**CHLRE_05g238687v5 (PHC35 Pherophorin-chlamydomonas homolog 35) in Chlamydomonas reinhardtii**

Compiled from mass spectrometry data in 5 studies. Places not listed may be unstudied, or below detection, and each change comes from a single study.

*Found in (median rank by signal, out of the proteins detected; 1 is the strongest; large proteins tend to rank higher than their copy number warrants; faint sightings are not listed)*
* cultured cells  rank 1400 of 3400 (3 studies, 790 to 1900)

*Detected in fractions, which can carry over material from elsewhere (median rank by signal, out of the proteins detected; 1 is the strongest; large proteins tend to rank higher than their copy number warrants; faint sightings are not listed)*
* cultured cells, extracellular vesicles  rank 230 of 1400 (1 study)
* cultured cells, thylakoids  rank 390 of 2200 (1 study)

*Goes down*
* Chlamydomonas reinhardtii cells | stt7 knockout vs wild type | quantified only in wild type (n=4)